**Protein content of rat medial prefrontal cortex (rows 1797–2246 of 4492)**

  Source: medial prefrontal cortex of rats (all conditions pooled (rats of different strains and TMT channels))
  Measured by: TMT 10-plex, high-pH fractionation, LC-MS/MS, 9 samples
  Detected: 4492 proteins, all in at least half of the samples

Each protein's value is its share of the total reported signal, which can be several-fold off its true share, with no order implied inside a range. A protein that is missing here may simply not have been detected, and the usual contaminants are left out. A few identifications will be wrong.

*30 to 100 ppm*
A0A096MJZ2; A0A0G2JTW1; A0A0G2K8Q8; Phosphatidylserine lipase ABHD16A (Abhd16a) [Q6MG55]; Acyl-CoA dehydrogenase family, member 8 (Acad8) [M0RDK9]; Long-chain specific acyl-CoA dehydrogenase, mitochondrial (Acadl) [P15650]; Golgi resident protein GCP60 (Acbd3) [Q7TNY6]; Acyl-CoA synthetase family member 3 (Acsf3) [D3ZUX7]; Fatty acid CoA ligase Acsl3 (Acsl3) [Q63151]; Pituitary adenylate cyclase-activating polypeptide type I receptor (Adcyap1r1) [P32215]; ADP-ribosylhydrolase ARH1 (Adprh) [Q02589]; Aftiphilin (Aftph) [D3ZQQ1]; 1-acyl-sn-glycerol-3-phosphate acyltransferase delta (Agpat4) [Q924S1]; Agrin (Agrn) [P25304].
Alpha-2-HS-glycoprotein (Ahsg) [P24090]; Adenylate kinase 4, mitochondrial (Ak4) [Q9WUS0]; RAC-gamma serine/threonine-protein kinase (Akt3) [Q63484]; Aldehyde dehydrogenase family 3 member A2 (Aldh3a2) [P30839]; AMP deaminase 3 (Ampd3) [O09178]; Ankyrin repeat and sterile alpha motif domain-containing protein 1B (Anks1b) [P0C6S7]; Acidic leucine-rich nuclear phosphoprotein 32 family member B (Anp32b) [Q9EST6]; Apolipoprotein A-I (Apoa1) [P04639]; ADP-ribosylation factor 4 (Arf4) [P61751]; ADP-ribosylation factor GTPase-activating protein 2 (Arfgap2) [Q3MID3]; Arfaptin-2 (Arfip2) [Q6AY65]; Rho GTPase-activating protein 5 (Arhgap5) [A0A0G2K7N9]; Rho guanine nucleotide exchange factor 9 (Arhgef9) [Q9QX73]; ADP-ribosylation factor-like protein 15 (Arl15) [F1M6C4].
ADP-ribosylation factor-like protein 2 (Arl2) [O08697]; Armadillo repeat-containing protein 10 (Armc10) [B1WBW4]; cAMP-regulated phosphoprotein 19 (Arpp19) [Q712U5]; ArfGAP with SH3 domain, ankyrin repeat and PH domain 2 (Asap2) [A0A0G2K808]; Outer mitochondrial transmembrane helix translocase (Atad1) [Q505J9]; Alpha-tubulin N-acetyltransferase 1 (Atat1) [Q6MG11]; Atlastin GTPase 2 (Atl2) [F1LQ09]; Endoplasmic reticulum transmembrane helix translocase (Atp13a1) [G3V7I3]; ATP synthase F(0) complex subunit e, mitochondrial (Atp5me) [P29419]; Phospholipid-transporting ATPase (Atp8a2) [D4A3X6]; Bag2 [F1LQH9]; 2-oxoisovalerate dehydrogenase subunit alpha, mitochondrial (Bckdha) [P11960]; Bcl2-like 13 (Bcl2l13) [D3ZT71]; BCL2-associated transcription factor 1, isoform CRA_a (Bclaf1) [B1WC16].
Brain-enriched guanylate kinase-associated protein (Begain) [O88881]; Baculoviral IAP repeat-containing 6 (Birc6) [F1LY70]; Bridge-like lipid transfer protein family member 3B (Bltp3b) [M0R8V0]; BTB/POZ domain-containing protein 8 (Btbd8) [D4A0X3]; Transcription factor BTF3 (Btf3) [Q5U3Y8]; Similar to human chromosome 1 open reading frame 198 (C19h1orf198) [D3ZY47]; C2 domain-containing protein 5 (C2cd5) [A0A0G2K543]; Carbonic anhydrase 4 (Ca4) [P48284]; Voltage-dependent R-type calcium channel subunit alpha-1E (Cacna1e) [Q07652]; Voltage-dependent L-type calcium channel subunit beta-4 (Cacnb4) [D4A055]; Voltage-dependent calcium channel gamma-3 subunit (Cacng3) [Q8VHX0]; Voltage-dependent calcium channel gamma-8 subunit (Cacng8) [Q8VHW5]; Multifunctional protein CAD (Cad) [D4A8A0]; Calcium-binding and coiled-coil domain-containing protein 1 (Calcoco1) [Q66HR5].
Non-muscle caldesmon (Cald1) [Q62736]; Calmodulin regulated spectrin-associated protein family, member 3 (Camsap3) [D3ZXQ2]; Calmodulin binding transcription activator 1 (Camta1) [F1M4M6]; Catalase (Cat) [P04762]; Coiled-coil domain containing 177 (Ccdc177) [D4A8V2]; Coiled-coil domain containing 6 (Ccdc6) [D4AEK9]; Copper chaperone for superoxide dismutase (Ccs) [Q9JK72]; Cadherin 11 (Cdh11) [F1MAH6]; Cadherin-2 (Cdh2) [Q9Z1Y3]; Cyclin-dependent kinase 16 (Cdk16) [Q63686]; Cyclin-dependent kinase 17 (Cdk17) [O35831]; Cyclin-dependent kinase 18 (Cdk18) [O35832]; CDK5 regulatory subunit-associated protein 3 (Cdk5rap3) [Q9JLH7]; Cyclin-dependent kinase-like 5 (Cdkl5) [D3ZG85].
Choline/ethanolamine kinase (Chkb) [O54783]; N-chimaerin (Chn1) [P30337]; Cysteine and histidine-rich domain-containing protein 1 (Chordc1) [D4A4T9]; Anamorsin (Ciapin1) [Q5XID1]; Claudin (Cldn10) [A0A1W2Q674]; C-type lectin domain containing 16A (Clec16a) [A0A0G2KA14]; Mitochondrial disaggregase (Clpb) [Q9WTT2]; Calsyntenin-1 (Clstn1) [Q6Q0N0]; CCR4-NOT transcription complex, subunit 1 (Cnot1) [G3V7M0]; Protein canopy homolog 3 (Cnpy3) [G3V828]; Contactin-associated protein like 5-1 (Cntnap5a/Cntnap5d) [Q0V8T6]; Cytochrome c oxidase assembly factor 3 (Coa3) [D3Z9I1]; Collagen alpha-2(I) chain (Col1a2) [P02466]; Catechol O-methyltransferase (Comt) [P22734].
Coatomer subunit alpha (Copa) [G3V6T1]; Coatomer subunit gamma-1 (Copg1) [Q4AEF8]; COP9 signalosome subunit 7A (Cops7a) [G3V8Z9]; Ceruloplasmin (Cp) [P13635]; Carboxypeptidase D (Cpd) [Q9JHW1]; Cleavage and polyadenylation specificity factor subunit 6 (Cpsf6) [D3ZPL1]; Carnitine O-palmitoyltransferase 1, liver isoform (Cpt1a) [P32198]; Protein disulfide isomerase Creld1 (Creld1) [Q4V7F2]; Cysteine-rich protein 2 (Crip2) [P36201]; CREB-regulated transcription coactivator 1 (Crtc1) [Q157S1]; Casein kinase I isoform delta (Csnk1d) [Q06486]; Cullin-4B (Cul4b) [D3ZK73]; Protein CUSTOS (Custos) [Q5I034]; Cytochrome b5 (Cyb5a) [P00173].
Cytohesin-1 (Cyth1) [P97694]; Dishevelled associated activator of morphogenesis 1 (Daam1) [D4ABM3]; Diacylglycerol lipase-alpha (Dagla) [Q5YLM1]; DDHD domain containing 2 (Ddhd2) [D3ZJ91]; Dolichyl-diphosphooligosaccharide--protein glycosyltransferase 48 kDa subunit (Ddost) [Q641Y0]; Probable ATP-dependent RNA helicase DDX46 (Ddx46) [Q62780]; Diacylglycerol kinase (Dgkh) [D3ZSZ6]; Dickkopf-related protein 3 (Dkk3) [B1H219]; DnaJ homolog subfamily A member 1 (Dnaja1) [P63036]; DnaJ homolog subfamily B member 11 (Dnajb11) [Q6TUG0]; Dolichol-phosphate mannosyltransferase subunit 3 (Dpm3) [D3ZIJ5]; Protein dpy-30 homolog (Dpy30) [Q8K3E7]; Developmentally regulated GTP binding protein 2 (Drg2) [A0A0G2KAI8]; D-tyrosyl-tRNA(Tyr) deacylase (Dtd1) [B0K014].
Dystrobrevin (Dtna) [D4A772]; Dual specificity protein phosphatase (Dusp3) [A0A0G2K3I9]; Efr3b [F1LTW9]; Eif2s2 [Q6P685]; Eukaryotic translation initiation factor 3 subunit J (Eif3j) [A0JPM9]; RNA helicase (Eif4a1) [Q6P3V8]; Eukaryotic initiation factor 4A-III (Eif4a3) [Q3B8Q2]; ELAV-like protein (Elavl3) [Q76IJ9]; Elongator complex protein 1 (Elp1) [Q8VHU4]; Elongator complex protein 3 (Elp3) [D4ACM1]; Echinoderm microtubule-associated protein-like 1 (Eml1) [Q4V8C3]; Echinoderm microtubule-associated protein-like 4 (Eml4) [F1LT71]; Ephrin type-B receptor 3 (Ephb3) [D3ZH39]; Epidermal growth factor receptor kinase substrate 8 (Eps8) [F1M3L7].
Enhancer of rudimentary homolog (Erh) [B2RYQ5]; ERO1-like protein alpha (Ero1a) [Q8R4A1]; Extended synaptotagmin-1 (Esyt1) [Q9Z1X1]; Eukaryotic peptide chain release factor subunit 1 (Etf1) [Q5U2Q7]; Exocyst complex component 1 (Exoc1) [A0A0G2K2V5]; Family with sequence similarity 114, member A2 (Fam114a2) [D3ZC89]; Constitutive coactivator of peroxisome proliferator-activated receptor gamma (Fam120b) [A0A0G2K8J8]; Protein FAM136A (Fam136a) [B0BN94]; Protein FAM162A (Fam162a) [Q4QQV3]; Family with sequence similarity 171, member B (Fam171b) [D3ZTG3]; Protein FAM81A (Fam81a) [D4A7T8]; FERM, ARHGEF and pleckstrin domain-containing protein 1 (Farp1) [F1LYQ8]; Phenylalanine--tRNA ligase alpha subunit (Farsa) [Q505J8]; F-box only protein 7 (Fbxo7) [Q68FS3].
Bis(5'-adenosyl)-triphosphatase (Fhit) [Q9JIX3]; Mitochondrial fission 1 protein (Fis1) [P84817]; Fkbp5 [Q5U2T9]; Peptidyl-prolyl cis-trans isomerase FKBP8 (Fkbp8) [Q3B7U9]; protein-ribulosamine 3-kinase (Fn3krp) [B2RYN1]; Ferritin heavy chain (Fth1) [P19132]; FUN14 domain-containing protein 2 (Fundc2) [D3ZAQ0]; Frataxin, mitochondrial (Fxn) [D3ZYW7]; Fxr2 protein (Fxr2) [B1H2A6]; Lysosomal alpha-glucosidase (Gaa) [Q6P7A9]; Gamma-aminobutyric acid receptor subunit alpha-3 (Gabra3) [P20236]; Gamma-aminobutyric acid receptor subunit beta-2 (Gabrb2) [P63138]; Glutamate decarboxylase 1 (Gad1) [P18088]; N-acetylgalactosamine-6-sulfatase (Galns) [Q32KJ6].
Glutamine amidotransferase-like class 1 domain-containing protein 1 (Gatd1) [D3ZVI9]; 1,4-alpha-glucan branching enzyme (Gbe1) [A0A0G2JTB2]; Glutaryl-CoA dehydrogenase, mitochondrial (Gcdh) [D3ZT90]; Golgi associated, gamma adaptin ear containing, ARF binding protein 1 (Gga1) [Q5FVF3]; Glutathione hydrolase 7 (Ggt7) [Q99MZ4]; Glutaredoxin-3 (Glrx3) [Q9JLZ1]; GDP-mannose 4,6 dehydratase (Gmds) [Q3MHS7]; Guanine nucleotide-binding protein subunit gamma (Gng4) [M0R809]; Guanine nucleotide-binding protein G(I)/G(S)/G(O) subunit gamma-7 (Gng7) [P43425]; Golgin A3 (Golga3) [D3ZLD5]; Golgin A7 family, member B (Golga7b) [F1M362]; Golgi SNAP receptor complex member 1 (Gosr1) [Q62931]; Glypican-1 (Gpc1) [P35053]; Alanine aminotransferase 1 (Gpt) [P25409].
Beta-adrenergic receptor kinase 1 (Grk2) [P26817]; GrpE protein homolog 1, mitochondrial (Grpel1) [P97576]; Glycogen synthase kinase-3 alpha (Gsk3a) [P18265]; Glutathione synthetase (Gss) [P46413]; General transcription factor II-I (Gtf2i) [Q5U2Y1]; Guanylate cyclase soluble subunit alpha-1 (Gucy1a1) [P19686]; Histone H2A (H2afy2) [B1WC28]; Hyaluronan and proteoglycan link protein 4 (Hapln4) [D3Z9H2]; HBS1-like protein (Hbs1l) [Q6AXM7]; Host cell factor 1 (Hcfc1) [D3ZN95]; Histone deacetylase 11 (Hdac11) [B2GUW3]; Hectd4 [F1LZX5]; Adenosine 5'-monophosphoramidase HINT3 (Hint3) [Q8K3P7]; Non-histone chromosomal protein HMG-17 (Hmgn2) [P18437].
Heterogeneous nuclear ribonucleoprotein U-like 1 (Hnrnpul1) [D4A962]; 3-hydroxyacyl-CoA dehydrogenase type-2 (Hsd17b10) [O70351]; Heat shock-related 70 kDa protein 2 (Hspa2) [P14659]; Serine protease HTRA2, mitochondrial (Htra2) [B0BNB9]; Islet cell autoantigen 1 (Ica1) [Q63054]; Ig gamma-2B chain C region (Igh-1a) [P20761]; Scaffold protein ILK (Ilk) [Q99J82]; Iron-sulfur cluster assembly 1 homolog, mitochondrial (Isca1) [Q80W96]; Iron-sulfur cluster assembly enzyme ISCU (Iscu) [B2RZ79]; Integrin subunit alpha V (Itgav) [F1LZX9]; Integrin beta-1 (Itgb1) [P49134]; Integral membrane protein 2C (Itm2c) [Q5PQL7]; Inosine triphosphate pyrophosphatase (Itpa) [D3ZW55]; Intersectin 2 (Itsn2) [M0R7A6].
Influenza virus NS1A binding protein (Ivns1abp) [A0A0G2QC03]; Junction plakoglobin (Jup) [Q6P0K8]; Katanin p60 ATPase-containing subunit A-like 1 (Katnal1) [Q5XIK7]; Katanin p80 WD40 repeat-containing subunit B1 (Katnb1) [A0A0G2JX20]; Kelch repeat and BTB domain containing 11 (Kbtbd11) [D4A5J1]; A-type voltage-gated potassium channel KCND2 (Kcnd2) [Q63881]; Importin subunit alpha (Kpna3) [Q56R18]; Importin subunit alpha (Kpna6) [A0A0G2JZS1]; Kynurenine--oxoglutarate transaminase 1 (Kyat1) [Q08415]; L-2-hydroxyglutarate dehydrogenase, mitochondrial (L2hgdh) [D3ZVS2]; La ribonucleoprotein 1, translational regulator (Larp1) [F1M062]; LIM and calponin homology domains 1 (Limch1) [F1M392]; Protein lin-7 homolog C (Lin7c) [Q792I0]; Lectin, mannose-binding, 1 (Lman1) [A0A0G2JXC1].
Lman2 protein (Lman2) [B0BNG3]; LMBR1 domain containing 2 (Lmbrd2) [D3ZUP8]; Signal recognition particle subunit SRP72 (LOC100910272) [D4A7R0]; LOC100911713 [D3ZMS0]; LRRGT00013 (Lpgat1l1) [Q6TXI6]; Lsm4 [D4A2C6]; U6 snRNA-associated Sm-like protein LSm6 (Lsm6) [D3ZG07]; Leucine zipper protein 1 (Luzp1) [Q9ESV1]; Acyl-protein thioesterase 1 (Lypla1) [P70470]; LYR motif containing 4 (Lyrm4) [D3ZYM7]; Leucine zipper transcription factor-like protein 1 (Lztfl1) [Q562C6]; Leucine zipper putative tumor suppressor 1 (Lzts1) [Q8CFC9]; Cation-dependent mannose-6-phosphate receptor (M6pr) [Q6AY20]; ADP-ribose glycohydrolase MACROD1 (Macrod1) [Q8K4G6].
Mesencephalic astrocyte-derived neurotrophic factor (Manf) [P0C5H9]; mitogen-activated protein kinase kinase (Map2k6) [Q925D6]; Map6d1 [D3ZT16]; Microtubule-associated protein 9 (Map9) [D3ZAG3]; Mitogen-activated protein kinase 3 (Mapk3) [P21708]; C-Jun-amino-terminal kinase-interacting protein 3 (Mapk8ip3) [E9PSK7]; Microtubule-associated protein RP/EB family member 2 (Mapre2) [Q3B8Q0]; Serine/threonine-protein kinase MARK1 (Mark1) [O08678]; MAM domain-containing glycosylphosphatidylinositol anchor protein 2 (Mdga2) [P60756]; F-actin monooxygenase (Mical3) [D3ZGN7]; Myeloid leukemia factor 2 (Mlf2) [D3ZPN3]; Myosin phosphatase Rho interacting protein (Mprip) [A0A0G2JUR5]; Large ribosomal subunit protein bL12m (Mrpl12) [D3ZXF9]; Small ribosomal subunit protein mS27 (Mrps27) [D4A3E8].
Mitochondrial peptide methionine sulfoxide reductase (Msra) [Q923M1]; Protein LYRIC (Mtdh) [Q9Z1W6]; Mitochondrial fission regulator 1-like (Mtfr1l) [Q5XII9]; Phosphatidylinositol-3,5-bisphosphate 3-phosphatase MTMR6 (Mtmr6) [A0A0G2JXT6]; Mitochondrial transcription rescue factor 1 (Mtres1) [M0R7R2]; Diphosphomevalonate decarboxylase (Mvd) [Q62967]; E3 ubiquitin-protein ligase MYCBP2 (Mycbp2) [A0A1W2Q616]; Myosin light chain kinase, smooth muscle (Mylk) [A0A0G2K0Q7]; Naca protein (Naca) [B2RYX0]; Nucleosome assembly protein 1-like 1 (Nap1l1) [Q9Z2G8]; Neurocalcin-delta (Ncald) [Q5PQN0]; Nicastrin (Ncstn) [Q8CGU6]; Nuclear distribution protein nudE-like 1 (Ndel1) [Q78PB6]; Protein NDRG4 (Ndrg4) [Q9Z2L9].
NADH dehydrogenase [ubiquinone] 1 alpha subcomplex subunit 12 (Ndufa12) [F1LXA0]; NADH dehydrogenase [ubiquinone] 1 alpha subcomplex subunit 3 (Ndufa3) [A0A0G2KAA3]; NADH dehydrogenase [ubiquinone] 1 alpha subcomplex assembly factor 4 (Ndufaf4) [Q9NQR8]; NADH dehydrogenase [ubiquinone] 1 beta subcomplex subunit 5, mitochondrial (Ndufb5) [D4A565]; Nectin-1 (Nectin1) [F1LNP8]; HECT-type E3 ubiquitin transferase (Nedd4l) [F1LRN8]; Nipsnap homolog 3A (C. elegans) (Nipsnap3b) [Q5M949]; Nucleoside diphosphate kinase A (Nme1) [Q05982]; Nucleoside diphosphate kinase (Nme3) [G3V816]; Glycylpeptide N-tetradecanoyltransferase 1 (Nmt1) [Q8K1Q0]; Nucleolar and coiled-body phosphoprotein 1 (Nolc1) [P41777]; RNA-binding protein Nova-1 (Nova1) [Q80WA4]; Nuclear protein localization protein 4 homolog (Nploc4) [Q9ES54]; Nardilysin (Nrdc) [P47245].
Negative regulator of ubiquitin-like proteins 1 (Nub1) [F7ES73]; Diphosphoinositol polyphosphate phosphohydrolase 3-alpha (Nudt11) [D3ZYH3]; Nuclear mitotic apparatus protein 1 (Numa1) [F1LW91]; OCIA domain containing 2 (Ociad2) [D4A4Q4]; 5-oxoprolinase (Oplah) [P97608]; Protein OSCP1 (Oscp1) [Q4QQS3]; 3-oxoacyl-[acyl-carrier-protein] synthase, mitochondrial (Oxsm) [G3V6R7]; Protein kinase C and casein kinase substrate in neurons 2 protein (Pacsin2) [Q9QY17]; Bifunctional phosphoribosylaminoimidazole carboxylase/phosphoribosylaminoimidazole succinocarboxamide synthetase (Paics) [P51583]; Serine/threonine-protein kinase PAK 2 (Pak2) [Q64303]; Serine/threonine-protein kinase PAK 3 (Pak3) [Q62829]; non-specific serine/threonine protein kinase (Pak6) [D3ZQ51]; Poly(RC) binding protein 3 (Pcbp3) [Q6AY48]; Protocadherin 17 (Pcdh17) [D3ZPN0].
Neuroendocrine convertase 2 (Pcsk2) [P28841]; 3',5'-cyclic-AMP phosphodiesterase 4B (Pde4b) [P14646]; Xaa-Pro dipeptidase (Pepd) [Q5I0D7]; Prefoldin subunit 6 (Pfdn6) [Q6MGC4]; GPI inositol-deacylase (Pgap1) [Q765A7]; Phosphatidylinositol 3-kinase catalytic subunit type 3 (Pik3c3) [O88763]; Phosphatidylinositol 3-kinase regulatory subunit alpha (Pik3r1) [Q63787]; Pitrilysin metalloproteinase 1 (Pitrm1) [D3ZUF9]; 1-phosphatidylinositol 4,5-bisphosphate phosphodiesterase beta-4 (Plcb4) [Q9QW07]; 5'-3' exonuclease PLD3 (Pld3) [Q5FVH2]; Plasminogen receptor (KT) (Plgrkt) [D4ACN8]; Plexin-B1 (Plxnb1) [D3ZDX5]; Phosphomannomutase (Pmm2) [B5DF46]; Mitochondrial-processing peptidase subunit beta (Pmpcb) [Q03346].
Calcium-independent phospholipase A2-gamma (Pnpla8) [D3ZRC4]; Polymerase delta-interacting protein 2 (Poldip2) [E9PT51]; inorganic diphosphatase (Ppa2) [D4A830]; Peptidyl-prolyl cis-trans isomerase (Ppil1) [Q4KLI4]; Ppm1b [Q99ND8]; Serine/threonine-protein phosphatase PP1-gamma catalytic subunit (Ppp1cc) [P63088]; Protein phosphatase 1 regulatory subunit 12 (Ppp1r12b) [D3ZIC4]; Serine/threonine-protein phosphatase 2A catalytic subunit alpha isoform (Ppp2ca) [P63331]; Phosphatidylinositol-3,4,5-trisphosphate-dependent Rac exchange factor 1 (Prex1) [D3ZS72]; Prickle2 [F1M0J7]; Interferon-inducible double-stranded RNA-dependent protein kinase activator A (Prkra) [Q4V8C7]; Protein arginine methyltransferase 8 (Prmt8) [F1LWG2]; Proline-rich transmembrane protein 1 (Prrt1) [Q6MG82]; Pleckstrin and Sec7 domain containing 2 (Psd2) [D4ACB6].
Proteasome subunit alpha type-5 (Psma5) [P34064]; Proteasome subunit beta type-3 (Psmb3) [P40112]; 26S proteasome non-ATPase regulatory subunit 8 (Psmd8) [F1LMQ3]; 26S proteasome non-ATPase regulatory subunit 9 (Psmd9) [Q9WTV5]; Polypyrimidine tract-binding protein 1 (Ptbp1/Ptbp3) [Q00438]; Prostaglandin E synthase 2 (Ptges2) [D4AE56]; Phosphatidylglycerophosphatase and protein-tyrosine phosphatase 1 (Ptpmt1) [P0C089]; Tyrosine-protein phosphatase non-receptor type 5 (Ptpn5) [P35234]; Receptor-type tyrosine-protein phosphatase eta (Ptprj) [E9PTB7]; Pumilio homolog 1 (Pum1) [D3Z8L5]; KH domain-containing RNA-binding protein QKI (Qki) [Q91XU1]; Ras-related protein Rab-21 (Rab21) [Q6AXT5]; Ras-related protein Rab-23 (Rab23) [D3ZRM5]; small monomeric GTPase (Rab39a) [D3ZZP2].
Ras-related protein Rab-6B (Rab6a) [A0A0H2UHP9]; Ras-related protein Rap-1A (Rap1a) [P62836]; RAS protein activator like 2 (Rasal2) [A0A0G2JTA7]; RNA binding protein fox-1 homolog 2 (Rbfox2) [A1A5R1]; Rabenosyn, RAB effector (Rbsn) [D3ZL11]; Protein RCC2 (Rcc2) [F1LVV4]; Reticulocalbin-1 (Rcn1) [D3ZUB0]; Radixin (Rdx) [E9PT65]; RALBP1 associated Eps domain containing 1 (Reps1) [A0A0G2JZY3]; Regulator of G-protein signaling 14 (Rgs14) [O08773]; Chaperone Ric-8B (Ric8b) [Q80ZG0]; RIMS-binding protein 2 (Rimbp2) [Q9JIR1]; Regulating synaptic membrane exocytosis protein 2 (Rims2) [Q9JIS1]; Ras and Rab interactor 1 (Rin1) [P97680].
Ring finger protein 214 (Rnf214) [D4A3V4]; RNA-binding protein RO60 (Ro60) [D3ZRN5]; Roundabout guidance receptor 2 (Robo2) [A0A0G2JZA1]; Protein XRP2 (Rp2) [D3ZTJ0]; Large ribosomal subunit protein uL16 (Rpl10) [Q6PDV7]; Large ribosomal subunit protein eL20 (Rpl18a) [P62718]; Ribosomal protein L22-like 2 (Rpl22l2) [D3ZSF9]; Large ribosomal subunit protein eL24 (Rpl24) [P83732]; Large ribosomal subunit protein eL28 (Rpl28) [P17702]; Large ribosomal subunit protein eL30 (Rpl30) [P62890]; Small ribosomal subunit protein eS12 (Rps12) [P63324]; Small ribosomal subunit protein uS19 (Rps15) [P62845]; Small ribosomal subunit protein uS8 (Rps15a) [P62246]; Small ribosomal subunit protein eS26 (Rps26) [P62856].
Small ribosomal subunit protein eS8 (Rps8) [P62243]; Ras-related protein R-Ras (Rras) [D3Z8L7]; Rtn4ip1 [B2GUZ6]; S100a13 [D3ZTB5]; Protein S100-B (S100b) [P04631]; Histone deacetylase complex subunit SAP18 (Sap18) [G3V7F6]; Serine--tRNA ligase, mitochondrial (Sars2) [D3ZM09]; Spliceosome associated factor 3, U4/U6 recycling protein (Sart3) [D3ZAS8]; Sat2 [D3Z9J8]; Secretory carrier-associated membrane protein 1 (Scamp1) [P56603]; Sidekick cell adhesion molecule 2 (Sdk2) [A0A0G2K999]; SEC14-like protein 2 (Sec14l2) [Q99MS0]; Translocation protein SEC62 (Sec62) [Q7TP42]; Translocation protein SEC63 homolog (Sec63) [D4A2Z6].
Histone-lysine N-methyltransferase SETD7 (Setd7) [D4ADE5]; Seizure 6-like protein 2 (Sez6l2) [D4A6P1]; Splicing factor 3A subunit 1 (Sf3a1) [D3ZQM0]; Endophilin-A3 (Sh3gl3) [O35180]; Shootin-1 (Shtn1) [A0MZ67]; Monocarboxylate transporter 1 (Slc16a1) [P53987]; Mitochondrial outer membrane protein SLC25A46 (Slc25a46) [Q5EB62]; Proton myo-inositol cotransporter (Slc2a13) [Q921A2]; Choline transporter-like protein 2 (Slc44a2) [B4F795]; Sodium- and chloride-dependent GABA transporter 1 (Slc6a1) [P23978]; SWI/SNF related, matrix associated, actin dependent regulator of chromatin, subfamily c, member 2 (Smarcc2) [D4A510]; Structural maintenance of chromosomes protein 1A (Smc1a) [Q9Z1M9]; Spermine synthase (Sms) [Q3MIE9]; U5 small nuclear ribonucleoprotein 200 kDa helicase (Snrnp200) [F1LNJ2].
Beta-1-syntrophin (Sntb1) [D3ZWC6]; Sorting nexin-27 (Snx27) [Q8K4V4]; Sorting nexin-30 (Snx30) [D4A060]; RCG28719 (Snx7) [Q66H41]; Sortilin-related VPS10 domain containing receptor 2 (Sorcs2) [D3ZW09]; Sorbitol dehydrogenase (Sord) [P27867]; Spermatogenesis associated 2-like (Spata2L) [D4A9H7]; Spondin-1 (Spon1) [P35446]; non-specific serine/threonine protein kinase (Srpk2) [B1WBT4]; Serine racemase (Srr) [Q76EQ0]; Serine/arginine repetitive matrix 2 (Srrm2) [A0A0G2K2M9]; Srrt [M0R7E6]; Serine/arginine-rich splicing factor 2 (Srsf2) [Q6PDU1]; Single-stranded DNA-binding protein, mitochondrial (Ssbp1) [P28042].
STAM-binding protein (Stambp) [Q8R424]; Serine/threonine-protein kinase STK11 (Stk11) [D4AE59]; Striatin-3 (Strn3) [P58405]; Syntaxin-6 (Stx6) [Q63635]; Syntaxin binding protein 3 (Stxbp3) [Q99PV2]; Syntaxin-binding protein 5 (Stxbp5) [Q9WU70]; Syntaxin binding protein 5L (Stxbp5l) [D3ZU84]; SURP and G patch domain containing 2 (Sugp2) [D3ZJH2]; Sushi domain containing 2 (Susd2) [A0A0G2K0Q8]; Synaptojanin-2-binding protein (Synj2bp) [Q9WVJ4]; Synaptotagmin-12 (Syt12) [P97610]; Serine/threonine-protein kinase TAO2 (Taok2) [Q9JLS3]; Tubulin folding cofactor C (Tbcc) [B2GUZ7]; Transcription elongation factor A protein 1 (Tcea1) [Q4KLL0].
Transcription elongation regulator 1 (Tcerg1) [B5DEZ4]; Tectonin beta-propeller repeat-containing protein 1 (Tecpr1) [Q3ZBA0]; Protein-glutamine gamma-glutamyltransferase 2 (Tgm2) [Q9WVJ6]; Threonine synthase-like 1 (Thnsl1) [E9PTK4]; Thyroid hormone receptor-associated protein 3 (Thrap3) [Q5M7V8]; Tmed8 [M0RAT6]; Transmembrane protein 163 (Tmem163) [A9CMA6]; Tmem65 [F1LQZ0]; Mitochondrial import receptor subunit TOM34 (Tomm34) [Q3KRD5]; Tumor protein D52-like 1 (Tpd52l1) [Q499Q2]; TNF receptor-associated factor (Traf3) [D3Z9G0]; Tripartite motif-containing protein 46 (Trim46) [A0A0G2JXN2]; CCA tRNA nucleotidyltransferase 1, mitochondrial (Trnt1) [Q4VBH2]; Translin-associated protein X (Tsnax) [Q9JHB5].
Tsr2 [G3V6B8]; Tetratricopeptide repeat protein 1 (Ttc1) [Q66H09]; Tetratricopeptide repeat protein 19, mitochondrial (Ttc19) [D4A6D7]; Tetratricopeptide repeat domain 7B (Ttc7b) [A0A0G2JXJ6]; Thioredoxin reductase 1, cytoplasmic (Txnrd1) [O89049]; Thioredoxin reductase 2, mitochondrial (Txnrd2) [Q9Z0J5]; SUMO-conjugating enzyme UBC9 (Ube2i) [P63281]; Ubiquitin-conjugating enzyme E2K (Ube2k) [D3ZXS8]; Ube2m [D3ZNQ6]; HECT-type E3 ubiquitin transferase (Ube3a) [A0A0G2JTH7]; Ubiquitin conjugation factor E4 (Ube4b) [F1M8V2]; Ubiquitin-like protein 4A (Ubl4a) [B2GV38]; Ubiquitin domain-containing protein 1 (Ubtd1) [Q68FV8]; Ubiquitin carboxyl-terminal hydrolase 46 (Usp46) [F1M625].
Neurosecretory protein VGF (Vgf) [P20156]; Vacuolar protein sorting 13 homolog C (Vps13c) [D4A4K4]; Vacuolar protein sorting-associated protein 18 homolog (Vps18) [B5DFJ4]; Vacuolar protein sorting-associated protein 26A (Vps26a) [Q6AY86]; Vacuolar protein sorting-associated protein 33A (Vps33a) [Q63615]; Vesicle trafficking 1 (Vta1) [A0A096MKH2]; Vesicle transport through interaction with t-SNAREs homolog 1B (Vti1b) [P58200]; WASH complex subunit 2C (Washc2c) [F1LPG9]; WD repeat and FYVE domain-containing protein 1 (Wdfy1) [A0A0G2K3L8]; WD repeat domain 11 (Wdr11) [D3Z9L5]; WD repeat domain 13 (Wdr13) [G3V6Q3]; WAS/WASL interacting protein family, member 2 (Wipf2) [D3ZUD3]; Serine/threonine-protein kinase WNK1 (Wnk1) [Q9JIH7]; XK-related protein 4 (Xkr4) [Q5GH59].
Zinc finger C2HC domain-containing protein 1A (Zc2hc1a) [B5DF95]; Zinc finger protein 330 (Zfp330) [D3ZSN4].